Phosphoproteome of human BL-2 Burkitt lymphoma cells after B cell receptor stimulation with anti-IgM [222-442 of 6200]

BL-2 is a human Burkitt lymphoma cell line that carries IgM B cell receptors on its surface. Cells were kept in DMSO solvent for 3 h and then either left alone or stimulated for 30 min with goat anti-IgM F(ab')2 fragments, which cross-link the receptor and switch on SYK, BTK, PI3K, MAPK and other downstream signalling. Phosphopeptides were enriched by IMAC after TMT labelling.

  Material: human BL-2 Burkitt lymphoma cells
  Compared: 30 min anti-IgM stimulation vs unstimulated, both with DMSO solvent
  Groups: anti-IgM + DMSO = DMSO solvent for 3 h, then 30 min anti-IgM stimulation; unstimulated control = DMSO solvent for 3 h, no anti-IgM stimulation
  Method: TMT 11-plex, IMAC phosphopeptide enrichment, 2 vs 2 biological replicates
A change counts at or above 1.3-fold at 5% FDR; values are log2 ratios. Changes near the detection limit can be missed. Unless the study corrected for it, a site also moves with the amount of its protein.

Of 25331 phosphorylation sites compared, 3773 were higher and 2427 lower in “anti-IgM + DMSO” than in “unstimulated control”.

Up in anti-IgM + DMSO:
  TNRC18 S2771 [O15417]	+2.2, 2/2 agree
  HNRNPL Y92 [P14866]	+2.2, 2/2 agree
  HCLS1 Y175 [P14317]	+2.1, 2/2 agree
  DMXL1 S924 [Q9Y485]	+2.1, 2/2 agree
  ATF7 T326 [P17544]	+2.1, 2/2 agree
  RAPGEF1 S214 [Q13905]	+2.1, 2/2 agree
  HDLBP S667 [Q00341]	+2.1, 2/2 agree
  CRYBG1 S427 [Q9Y4K1]	+2.1, 2/2 agree
  CBL S526 [P22681]	+2.1, 2/2 agree
  ARAF T318 [P10398]	+2.1, 2/2 agree
  ILF2 Y358 [Q12905]	+2.1, 2/2 agree
  CD2AP S405 [Q9Y5K6]	+2.1, 2/2 agree
  HECTD1 S1380 [Q9ULT8]	+2.1, 2/2 agree
  ARHGAP35 S591 [Q9NRY4]	+2.1, 2/2 agree
  MORC2 S739 [Q9Y6X9]	+2.1, 2/2 agree
  PIK3C2A S354 [O00443]	+2.1, 2/2 agree
  NFATC3 S244 [Q12968]	+2.1, 2/2 agree
  ZBTB1 T306 [Q9Y2K1]	+2.1, 2/2 agree
  HNRNPF S104 [P52597]	+2.1, 2/2 agree
  ITSN1 S989 [Q15811]	+2.1, 2/2 agree
  RAPGEF6 S1427 [Q8TEU7]	+2.1, 2/2 agree
  PACRGL S97 [Q8N7B6]	+2.1, 2/2 agree
  ISCU S51 [Q9H1K1]	+2.1, 2/2 agree
  SYK Y131 [P43405]	+2.1, 2/2 agree
  CNBP Y159 [P62633]	+2.1, 2/2 agree
  LARP7 S305 [Q4G0J3]	+2.1, 2/2 agree
  SYK Y525 [P43405]	+2.0, 2/2 agree
  MRTFA S385 [Q969V6]	+2.0, 2/2 agree
  RCSD1 S83 [Q6JBY9]	+2.0, 2/2 agree
  MTCL1 S549 [Q9Y4B5]	+2.0, 2/2 agree
  PRKCQ S370 [Q04759]	+2.0, 2/2 agree
  ARAP1 S729 [Q96P48]	+2.0, 2/2 agree
  INPP5D Y1161 [Q92835]	+2.0, 2/2 agree
  SCRIB S875 [Q14160]	+2.0, 2/2 agree
  CD2AP Y361 [Q9Y5K6]	+2.0, 2/2 agree
  ETS1 T38 [P14921]	+2.0, 2/2 agree
  FAM118A S349 [Q9NWS6]	+2.0, 2/2 agree
  RPS6KA4 S737 [O75676]	+2.0, 2/2 agree
  TPR S1660 [P12270]	+2.0, 2/2 agree
  ARPC5 Y19 [O15511]	+2.0, 2/2 agree
  POGZ S746 [Q7Z3K3]	+2.0, 2/2 agree
  THAP4 S547 [Q8WY91]	+2.0, 2/2 agree
  FAM118A S357 [Q9NWS6]	+2.0, 2/2 agree
  CARMIL1 S1319 [Q5VZK9]	+2.0, 2/2 agree
  RUBCNL S190 [Q9H714]	+2.0, 2/2 agree
  WDR91 S293 [A4D1P6]	+2.0, 2/2 agree
  SHC1 Y427 [P29353]	+2.0, 2/2 agree
  PRCC S209 [Q92733]	+2.0, 2/2 agree
  MTDH S298 [Q86UE4]	+2.0, 2/2 agree
  INPP5D S1156 [Q92835]	+2.0, 2/2 agree
  ARHGAP35 S589 [Q9NRY4]	+2.0, 2/2 agree
  DNHD1 S4620 and/or Y4624 [Q96M86]	+2.0, 2/2 agree
  PCM1 S1435 [Q15154]	+2.0, 2/2 agree
  PHAX Y178 [Q9H814]	+2.0, 2/2 agree
  NUMA1 S2026 [Q14980]	+2.0, 2/2 agree
  CABLES2 S208 [Q9BTV7]	+2.0, 2/2 agree
  SERBP1 S330 [Q8NC51]	+2.0, 2/2 agree
  CAMSAP2 S862 [Q08AD1]	+2.0, 2/2 agree
  MLLT3 S301 [P42568]	+1.9, 2/2 agree
  KANSL1 S950 [Q7Z3B3]	+1.9, 2/2 agree
  TUT1 S644 [Q9H6E5]	+1.9, 2/2 agree
  INPP5D T979 [Q92835]	+1.9, 2/2 agree
  PPP1R12A S507 [O14974]	+1.9, 2/2 agree
  FRA10AC1 S252 [Q70Z53]	+1.9, 2/2 agree
  AKAP17A S444 [Q02040]	+1.9, 2/2 agree
  TPD52 S171 [P55327]	+1.9, 2/2 agree
  CRK S125 [P46108]	+1.9, 2/2 agree
  SYK S295 [P43405]	+1.9, 2/2 agree
  STK17B S10 [O94768]	+1.9, 2/2 agree
  SYK Y74 [P43405]	+1.9, 2/2 agree
  STK17B S12 [O94768]	+1.9, 2/2 agree
  DLGAP5 S332 [Q15398]	+1.9, 2/2 agree
  GGA2 S177 [Q9UJY4]	+1.9, 2/2 agree
  PRAG1 Y197 [Q86YV5]	+1.9, 2/2 agree
  FCHO1 S427 [O14526]	+1.9, 2/2 agree
  CBLB S693 [Q13191]	+1.9, 2/2 agree
  CIC S1242 [Q96RK0]	+1.9, 2/2 agree
  INPP4A S955 [Q96PE3]	+1.9, 2/2 agree
  KIF15 S1134 [Q9NS87]	+1.9, 2/2 agree
  OXR1 S201 [Q8N573]	+1.9, 2/2 agree
  TLR10 S677 [Q9BXR5]	+1.9, 2/2 agree
  DMXL1 S208 [Q9Y485]	+1.9, 2/2 agree
  RHBDF2 S385 [Q6PJF5]	+1.9, 2/2 agree
  IQGAP1 S1443 [P46940]	+1.9, 2/2 agree
  LMO7 S895 [Q8WWI1]	+1.9, 2/2 agree
  INTS1 S13 [Q8N201]	+1.9, 2/2 agree
  MED12 S1258 [Q93074]	+1.9, 2/2 agree
  SYNRG Y980 [Q9UMZ2]	+1.9, 2/2 agree
  SRBD1 S511 [Q8N5C6]	+1.9, 2/2 agree
  PNISR S597 [Q8TF01]	+1.9, 2/2 agree
  SETD2 S1068 [Q9BYW2]	+1.9, 2/2 agree
  INPP5D S1085 [Q92835]	+1.9, 2/2 agree
  KANK2 S406 [Q63ZY3]	+1.9, 2/2 agree
  CD2AP S67 [Q9Y5K6]	+1.9, 2/2 agree
  NFX1 S985 [Q12986]	+1.9, 2/2 agree
  INPPL1 S909 [O15357]	+1.9, 2/2 agree
  TAF4B S64 [Q92750]	+1.9, 2/2 agree
  THEMIS2 T593 [Q5TEJ8]	+1.9, 2/2 agree
  TPD52 S115 [P55327]	+1.9, 2/2 agree
  LARP7 S298 [Q4G0J3]	+1.9, 2/2 agree
  BOD1L1 S800 [Q8NFC6]	+1.9, 2/2 agree
  GAB1 Y659 [Q13480]	+1.9, 2/2 agree
  NUP214 S1354 [P35658]	+1.9, 2/2 agree
  RPL29 Y98 [P47914]	+1.9, 2/2 agree
  ANKRD13A S248 [Q8IZ07]	+1.9, 2/2 agree
  THRAP3 S444 [Q9Y2W1]	+1.8, 2/2 agree
  CD86 S292 [P42081]	+1.8, 2/2 agree
  RPL4 T419 [P36578]	+1.8, 2/2 agree
  GPR18 S299 [Q14330]	+1.8, 2/2 agree
  SPEN S1369 [Q96T58]	+1.8, 2/2 agree

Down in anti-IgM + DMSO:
  CENPF T2946 [P49454]	-1.9, 2/2 agree
  ZC3H8 T121 [Q8N5P1]	-1.9, 2/2 agree
  NIFK T281 [Q9BYG3]	-1.9, 2/2 agree
  MKI67 T1540 [P46013]	-1.9, 2/2 agree
  MKI67 T2183 [P46013]	-1.9, 2/2 agree
  RACGAP1 S628 [Q9H0H5]	-1.9, 2/2 agree
  BCL6 T625 [P41182]	-1.9, 2/2 agree
  MACF1 S7292 [Q9UPN3-2]	-1.9, 2/2 agree
  SUN2 S38 [Q9UH99]	-1.9, 2/2 agree
  HNRNPM S528 [P52272]	-1.9, 2/2 agree
  MKI67 S1405 [P46013]	-1.9, 2/2 agree
  HMGA1 T78 [P17096]	-1.9, 2/2 agree
  RRP1B T747 [Q14684]	-1.9, 2/2 agree
  CEP170 S1198 [Q5SW79]	-1.9, 2/2 agree
  H3-3A S29 [P84243]	-1.9, 2/2 agree
  MKI67 S108 [P46013]	-1.8, 2/2 agree
  CCDC124 T116 [Q96CT7]	-1.8, 2/2 agree
  NUFIP2 T87 [Q7Z417]	-1.8, 2/2 agree
  ANLN S449 [Q9NQW6]	-1.8, 2/2 agree
  ZRANB2 T90 [O95218]	-1.8, 2/2 agree
  NUSAP1 T182 [Q9BXS6]	-1.8, 2/2 agree
  CTCF T374 [P49711]	-1.8, 2/2 agree
  R3HDM1 S262 [Q15032]	-1.8, 2/2 agree
  MKI67 T1315 [P46013]	-1.8, 2/2 agree
  API5 T399 [Q9BZZ5]	-1.8, 2/2 agree
  MKI67 S1861 [P46013]	-1.8, 2/2 agree
  RAVER1 S524 [Q8IY67]	-1.8, 2/2 agree
  IQSEC1 S180 [Q6DN90]	-1.8, 2/2 agree
  HIVEP1 S866 [P15822]	-1.8, 2/2 agree
  ADD3 T481 [Q9UEY8]	-1.8, 2/2 agree
  PBK S59 [Q96KB5]	-1.8, 2/2 agree
  TPX2 T59 [Q9ULW0]	-1.8, 2/2 agree
  SZRD1 S74 [Q7Z422]	-1.8, 2/2 agree
  RSL1D1 T401 [O76021]	-1.8, 2/2 agree
  ZNF691 S184 [Q5VV52]	-1.8, 2/2 agree
  SPTBN1 S2316 [Q01082]	-1.8, 2/2 agree
  C5orf24 S137 [Q7Z6I8]	-1.8, 2/2 agree
  KNOP1 S265 [Q1ED39]	-1.8, 2/2 agree
  POLR1G S172 [O15446]	-1.8, 2/2 agree
  DYNC1LI1 S398 [Q9Y6G9]	-1.8, 2/2 agree
  HAUS6 T858 [Q7Z4H7]	-1.8, 2/2 agree
  EIF3J S72 [O75822]	-1.8, 2/2 agree
  CBX5 S92 [P45973]	-1.8, 2/2 agree
  MKI67 S1329 [P46013]	-1.7, 2/2 agree
  DIS3L2 S31 [Q8IYB7]	-1.7, 2/2 agree
  AFDN T1202 [P55196]	-1.7, 2/2 agree
  RRP15 S226 [Q9Y3B9]	-1.7, 2/2 agree
  IKZF3 T141 [Q9UKT9]	-1.7, 2/2 agree
  MKI67 T1963 [P46013]	-1.7, 2/2 agree
  HIVEP1 S1952 [P15822]	-1.7, 2/2 agree
  MKI67 T1841 [P46013]	-1.7, 2/2 agree
  ADAR T808 [P55265]	-1.7, 2/2 agree
  RALGPS2 T290 [Q86X27]	-1.7, 2/2 agree
  AFDN S1501 [P55196]	-1.7, 2/2 agree
  FAM111A S26 [Q96PZ2]	-1.7, 2/2 agree
  NAA38 S29 [Q9BRA0]	-1.7, 2/2 agree
  MKI67 S2135 [P46013]	-1.7, 2/2 agree
  KNOP1 S111 [Q1ED39]	-1.7, 2/2 agree
  ETS1 S251 [P14921]	-1.7, 2/2 agree
  NPM1 T199 [P06748]	-1.7, 2/2 agree
  MKI67 T1355 [P46013]	-1.7, 2/2 agree
  HIVEP1 S1753 [P15822]	-1.7, 2/2 agree
  MKI67 T1691 [P46013]	-1.7, 2/2 agree
  CLASRP S263 [Q8N2M8]	-1.7, 2/2 agree
  KLF16 T152 [Q9BXK1]	-1.7, 2/2 agree
  SPTBN1 T2320 [Q01082]	-1.7, 2/2 agree
  SETD2 S654 [Q9BYW2]	-1.7, 2/2 agree
  ECT2 T444 [Q9H8V3]	-1.7, 2/2 agree
  SASH3 S97 [O75995]	-1.7, 2/2 agree
  MKI67 S648 [P46013]	-1.7, 2/2 agree
  MKI67 T2085 [P46013]	-1.7, 2/2 agree
  PMS2 T573 [P54278]	-1.7, 2/2 agree
  PRR11 T287 [Q96HE9]	-1.7, 2/2 agree
  ZNF574 T518 [Q6ZN55]	-1.7, 2/2 agree
  THRAP3 S600 [Q9Y2W1]	-1.7, 2/2 agree
  MKI67 T543 [P46013]	-1.7, 2/2 agree
  MKI67 T2212 [P46013]	-1.7, 2/2 agree
  NIFK T279 [Q9BYG3]	-1.7, 2/2 agree
  NCAPD2 T586 [Q15021]	-1.7, 2/2 agree
  SP100 S452 [P23497]	-1.7, 2/2 agree
  WAC T457 [Q9BTA9]	-1.7, 2/2 agree
  DLGAP5 S306 [Q15398]	-1.7, 2/2 agree
  NOP2 S616 [P46087]	-1.6, 2/2 agree
  BOD1L1 T1354 [Q8NFC6]	-1.6, 2/2 agree
  SGO1 S468 [Q5FBB7]	-1.6, 2/2 agree
  MKI67 S1207 [P46013]	-1.6, 2/2 agree
  PATL1 S291 [Q86TB9]	-1.6, 2/2 agree
  MSH6 T319 [P52701]	-1.6, 2/2 agree
  PCF11 S728 [O94913]	-1.6, 2/2 agree
  KIF20A S825 [O95235]	-1.6, 2/2 agree
  NUP50 T246 [Q9UKX7]	-1.6, 2/2 agree
  TOP2A S1504 [P11388]	-1.6, 2/2 agree
  HDGFL2 T159 [Q7Z4V5]	-1.6, 2/2 agree
  RSL1D1 T340 [O76021]	-1.6, 2/2 agree
  MKI67 T1193 [P46013]	-1.6, 2/2 agree
  ZC3H11A T579 [O75152]	-1.6, 2/2 agree
  DEK S210 [P35659]	-1.6, 2/2 agree
  RIF1 S2265 [Q5UIP0]	-1.6, 2/2 agree
  TNRC6C S1218 [Q9HCJ0]	-1.6, 2/2 agree
  H3C15 S29 [Q71DI3]	-1.6, 2/2 agree
  SP3 S646 [Q02447]	-1.6, 2/2 agree
  PCM1 T82 [Q15154]	-1.6, 2/2 agree
  MBNL1 T6 [Q9NR56]	-1.6, 2/2 agree
  ADAM17 S791 [P78536]	-1.6, 2/2 agree
  MKI67 T1327 [P46013]	-1.6, 2/2 agree
  MVB12A S170 [Q96EY5]	-1.6, 2/2 agree
  GAB1 T684 [Q13480]	-1.6, 2/2 agree
  GTSE1 T508 [Q9NYZ3]	-1.6, 2/2 agree
  RBL1 S650 [P28749]	-1.6, 2/2 agree
  TMPO S272 [P42166]	-1.6, 2/2 agree
  LAT2 S135 [Q9GZY6]	-1.6, 2/2 agree